Sus scrofa FAM91A1 (Family with sequence similarity 91 member A1)

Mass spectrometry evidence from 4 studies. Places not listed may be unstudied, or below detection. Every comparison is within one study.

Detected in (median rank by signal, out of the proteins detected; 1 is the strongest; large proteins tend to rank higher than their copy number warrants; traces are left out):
* pituitary gland | rank 2000 of 6400 (1 study)
* pancreatic ductal organoids | rank 4100 of 8300 (1 study)
* anterior pituitary cells | rank 3900 of 6400 (1 study)
* pancreas | rank 4100 of 6900 (1 study)